## Rattus norvegicus Gp2 Pancreatic secretory granule membrane major glycoprotein GP2

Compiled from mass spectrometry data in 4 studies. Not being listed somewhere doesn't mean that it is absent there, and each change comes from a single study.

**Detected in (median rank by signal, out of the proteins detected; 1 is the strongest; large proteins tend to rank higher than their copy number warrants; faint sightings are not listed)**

intestinal fluid [no. 81 of 480 (1 study)]
urine [no. 210 of 1900 (1 study)]
bronchoalveolar lavage fluid [no. 360 of 1100 (1 study)]

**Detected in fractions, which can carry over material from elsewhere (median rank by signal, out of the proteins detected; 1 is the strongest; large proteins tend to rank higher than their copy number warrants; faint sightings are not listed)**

urine, extracellular vesicles [no. 120 of 410 (1 study)]